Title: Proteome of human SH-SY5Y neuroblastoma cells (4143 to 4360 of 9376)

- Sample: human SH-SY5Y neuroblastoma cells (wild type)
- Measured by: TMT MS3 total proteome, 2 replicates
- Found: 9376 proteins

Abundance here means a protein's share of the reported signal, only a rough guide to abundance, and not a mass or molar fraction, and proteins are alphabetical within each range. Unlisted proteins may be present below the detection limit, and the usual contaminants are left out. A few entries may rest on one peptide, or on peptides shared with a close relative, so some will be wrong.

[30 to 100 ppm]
symbol	protein_name
ABCF3	ATP-binding cassette sub-family F member 3
ALG8	Dolichyl pyrophosphate Glc1Man9GlcNAc2 alpha-1,3-glucosyltransferase
ALMS1	Centrosome-associated protein ALMS1
ANAPC5	Anaphase-promoting complex subunit 5
ANGEL2	Protein angel homolog 2
ANK3	Ankyrin-3
ARFGAP3	ADP-ribosylation factor GTPase-activating protein 3
ARHGAP12	Rho GTPase-activating protein 12
ARHGEF17	Rho guanine nucleotide exchange factor 17
ARL2	ADP-ribosylation factor-like protein 2
ARL2BP	ADP-ribosylation factor-like protein 2-binding protein
ARMCX1	Armadillo repeat-containing X-linked protein 1
ARRB1	Beta-arrestin-1
ARVCF	Splicing regulator ARVCF
ASAH1	Acid ceramidase
ATF2	Cyclic AMP-dependent transcription factor ATF-2
ATP2B1	Plasma membrane calcium-transporting ATPase 1
ATP6V1G1	V-type proton ATPase subunit G 1
ATP9A	Probable phospholipid-transporting ATPase IIA
BCAR1	Breast cancer anti-estrogen resistance protein 1
BCL9	B-cell CLL/lymphoma 9 protein
BCOR	BCL-6 corepressor
BDH1	D-beta-hydroxybutyrate dehydrogenase, mitochondrial
BIRC2	Baculoviral IAP repeat-containing protein 2
BLOC1S2	Biogenesis of lysosome-related organelles complex 1 subunit 2
BOLA3	BolA-like protein 3
BRF1	Transcription factor IIIB 90 kDa subunit
C19orf25	UPF0449 protein C19orf25
C5orf22	UPF0489 protein C5orf22
C8orf82	UPF0598 protein C8orf82
CBLL1	E3 ubiquitin-protein ligase Hakai
CCP110	Centriolar coiled-coil protein of 110 kDa
CDCA2	Cell division cycle-associated protein 2
CDH11	Cadherin-11
CDH4	Cadherin-4
CDS2	Phosphatidate cytidylyltransferase 2
CEP131	Centrosomal protein of 131 kDa
CERS2	Ceramide synthase 2
CFAP36	Cilia- and flagella-associated protein 36
CHEK1	Serine/threonine-protein kinase Chk1
CHMP2B	Charged multivesicular body protein 2b
CHP1	Calcineurin B homologous protein 1
CHTF18	Chromosome transmission fidelity protein 18 homolog
CIAO2B	Cytosolic iron-sulfur assembly component 2B
COPS7B	COP9 signalosome complex subunit 7b
COX17	Cytochrome c oxidase copper chaperone
COX7A2L	Cytochrome c oxidase subunit 7A2-like, mitochondrial
CSRP2	Cysteine and glycine-rich protein 2
CTDSPL2	CTD small phosphatase-like protein 2
CWF19L2	CWF19-like protein 2
CYBC1	Cytochrome b-245 chaperone 1
DENND4C	DENN domain-containing protein 4C
DMAC2L	ATP synthase subunit s, mitochondrial
DNAJC16	DnaJ homolog subfamily C member 16
DOCK5	Dedicator of cytokinesis protein 5
DSN1	Kinetochore-associated protein DSN1 homolog
DUS1L	tRNA-dihydrouridine(16/17) synthase [NAD(P)(+)]-like
EARS2	Nondiscriminating glutamyl-tRNA synthetase EARS2, mitochondrial
ECT2	Protein ECT2
EED	Polycomb protein EED
EIF4E2	Eukaryotic translation initiation factor 4E type 2
ELP2	Elongator complex protein 2
EMC2	ER membrane protein complex subunit 2
EPPK1	Epiplakin
FAH	Fumarylacetoacetase
FAM168A	Protein FAM168A
FAM169A	Soluble lamin-associated protein of 75 kDa
FANCG	Fanconi anemia group G protein
FBXO7	F-box only protein 7
FHL3	Four and a half LIM domains protein 3
FIG4	Polyphosphoinositide phosphatase
FKBP14	Peptidyl-prolyl cis-trans isomerase FKBP14
FUCA1	Tissue alpha-L-fucosidase
FUT8	Alpha-(1,6)-fucosyltransferase
GALT	Galactose-1-phosphate uridylyltransferase
GATA3	Trans-acting T-cell-specific transcription factor GATA-3
GBA2	Non-lysosomal glucosylceramidase
GCLM	Glutamate--cysteine ligase regulatory subunit
GGT7	Glutathione hydrolase 7
GNB4	Guanine nucleotide-binding protein subunit beta-4
GPAA1	GPI-anchor transamidase component GPAA1
GTPBP1	GTP-binding protein 1
HAUS1	HAUS augmin-like complex subunit 1
HAUS3	HAUS augmin-like complex subunit 3
HAUS8	HAUS augmin-like complex subunit 8
HDAC6	Protein deacetylase HDAC6
HDDC2	5'-deoxynucleotidase HDDC2
HERC1	Probable E3 ubiquitin-protein ligase HERC1
HMMR	Hyaluronan mediated motility receptor
HPS3	BLOC-2 complex member HPS3
IFT122	Intraflagellar transport protein 122 homolog
IFT56	Intraflagellar transport protein 56
ING4	Inhibitor of growth protein 4
INTS10	Integrator complex subunit 10
INTS7	Integrator complex subunit 7
JAGN1	Protein jagunal homolog 1
KAT2A	Histone acetyltransferase KAT2A
KIF14	Kinesin-like protein KIF14
KIF16B	Kinesin-like protein KIF16B
KIF26B	Kinesin-like protein KIF26B
L2HGDH	L-2-hydroxyglutarate dehydrogenase, mitochondrial
LRRFIP2	Leucine-rich repeat flightless-interacting protein 2
LYRM2	LYR motif-containing protein 2
LZTS2	Leucine zipper putative tumor suppressor 2
MAN2B1	Lysosomal alpha-mannosidase
MAPK7	Mitogen-activated protein kinase 7
MBNL1	Muscleblind-like protein 1
MCRS1	Microspherule protein 1
MED23	Mediator of RNA polymerase II transcription subunit 23
METTL15	12S rRNA N(4)-cytidine methyltransferase METTL15
METTL26	Methyltransferase-like 26
MIF4GD	MIF4G domain-containing protein
MKLN1	Muskelin
MOSPD2	Motile sperm domain-containing protein 2
MPZL1	Myelin protein zero-like protein 1
MRM3	rRNA methyltransferase 3, mitochondrial
MRPL13	Large ribosomal subunit protein uL13m
MVB12B	Multivesicular body subunit 12B
MYO5C	Unconventional myosin-Vc
NARF	Nuclear prelamin A recognition factor
NCOA2	Nuclear receptor coactivator 2
NEB	Nebulin
NEK1	Serine/threonine-protein kinase Nek1
NFKB2	Nuclear factor NF-kappa-B p100 subunit
NFS1	Cysteine desulfurase
NISCH	Nischarin
NOL4L	Nucleolar protein 4-like
NQO2	Ribosyldihydronicotinamide dehydrogenase [quinone]
NSD1	Histone-lysine N-methyltransferase, H3 lysine-36 specific
NSMCE1	Non-structural maintenance of chromosomes element 1 homolog
NSUN6	tRNA (cytosine(72)-C(5))-methyltransferase NSUN6
NT5C3B	7-methylguanosine phosphate-specific 5'-nucleotidase
NUBP1	Cytosolic Fe-S cluster assembly factor NUBP1
NUBP2	Cytosolic Fe-S cluster assembly factor NUBP2
NUP42	Nucleoporin NUP42
OLFML2B	Olfactomedin-like protein 2B
OXSM	3-oxoacyl-[acyl-carrier-protein] synthase, mitochondrial
PCBP4	Poly(rC)-binding protein 4
PCNT	Pericentrin
PCYOX1L	Prenylcysteine oxidase 1-like
PDGFRB	Platelet-derived growth factor receptor beta
PDXDC1	Pyridoxal-dependent decarboxylase domain-containing protein 1
PDZD8	PDZ domain-containing protein 8
PGRMC1	Membrane-associated progesterone receptor component 1
PHF2	Lysine-specific demethylase PHF2
PLEKHG4	Puratrophin-1
PLEKHM2	Pleckstrin homology domain-containing family M member 2
PMF1	Polyamine-modulated factor 1
POFUT1	GDP-fucose protein O-fucosyltransferase 1
POGK	Pogo transposable element with KRAB domain
POLE	DNA polymerase epsilon catalytic subunit A
POLE3	DNA polymerase epsilon subunit 3
POLR3C	DNA-directed RNA polymerase III subunit RPC3
POP4	Ribonuclease P protein subunit p29
POP7	Ribonuclease P protein subunit p20
PPIP5K1	Inositol hexakisphosphate and diphosphoinositol-pentakisphosphate kinase 1
PPP2R5B	Serine/threonine-protein phosphatase 2A 56 kDa regulatory subunit beta isoform
PPP6R1	Serine/threonine-protein phosphatase 6 regulatory subunit 1
PRKAB1	5'-AMP-activated protein kinase subunit beta-1
PRKAB2	5'-AMP-activated protein kinase subunit beta-2
PRKCD	Protein kinase C delta type
PRKCI	Protein kinase C iota type
PRPF39	Pre-mRNA-processing factor 39
PTPN2	Tyrosine-protein phosphatase non-receptor type 2
PTPRF	Receptor-type tyrosine-protein phosphatase F
PVR	Poliovirus receptor
QRSL1	Glutamyl-tRNA(Gln) amidotransferase subunit A, mitochondrial
QSOX2	Sulfhydryl oxidase 2
RAB24	Ras-related protein Rab-24
RAC3	Ras-related C3 botulinum toxin substrate 3
RB1CC1	RB1-inducible coiled-coil protein 1
RNF126	E3 ubiquitin-protein ligase RNF126
RNF25	E3 ubiquitin-protein ligase RNF25
SAP30	Histone deacetylase complex subunit SAP30
SATB1	DNA-binding protein SATB1
SAV1	Protein salvador homolog 1
SLC1A5	Neutral amino acid transporter B(0)
SLU7	Pre-mRNA-splicing factor SLU7
SMG6	Telomerase-binding protein EST1A
SMIM12	Small integral membrane protein 12
SNX8	Sorting nexin-8
SPATS2L	SPATS2-like protein
STN1	CST complex subunit STN1
SUPT7L	STAGA complex 65 subunit gamma
TAF1	Transcription initiation factor TFIID subunit 1
TANC2	Protein TANC2
TAX1BP1	Tax1-binding protein 1
TAX1BP3	Tax1-binding protein 3
TBCC	Tubulin-specific chaperone C
THADA	tRNA (32-2'-O)-methyltransferase regulator THADA
THNSL1	Threonine synthase-like 1
TIGAR	Fructose-2,6-bisphosphatase TIGAR
TMED1	Transmembrane emp24 domain-containing protein 1
TMEM205	Transmembrane protein 205
TMEM35A	Novel acetylcholine receptor chaperone
TOM1L2	TOM1-like protein 2
TOMM22	Mitochondrial import receptor subunit TOM22 homolog
TRAPPC4	Trafficking protein particle complex subunit 4
TRAPPC6B	Trafficking protein particle complex subunit 6B
TRMT11	tRNA (guanine(10)-N(2))-methyltransferase TRMT11
TRMT61B	tRNA (adenine(58)-N(1))-methyltransferase, mitochondrial
TUBGCP6	Gamma-tubulin complex component 6
TYW1	S-adenosyl-L-methionine-dependent tRNA 4-demethylwyosine synthase TYW1
UBAC2	Ubiquitin-associated domain-containing protein 2
UBE2E3	Ubiquitin-conjugating enzyme E2 E3
UBE2L6	Ubiquitin/ISG15-conjugating enzyme E2 L6
USP13	Ubiquitin carboxyl-terminal hydrolase 13
WDFY1	WD repeat and FYVE domain-containing protein 1
WDR77	Methylosome protein WDR77
WDR81	WD repeat-containing protein 81
WRN	Bifunctional 3'-5' exonuclease/ATP-dependent helicase WRN
ZBED4	Zinc finger BED domain-containing protein 4
ZBTB14	Zinc finger and BTB domain-containing protein 14
ZDHHC13	Palmitoyltransferase ZDHHC13
ZNF143	Zinc finger protein 143
ZNF428	Zinc finger protein 428
ZNF644	Zinc finger protein 644
ZNF687	Zinc finger protein 687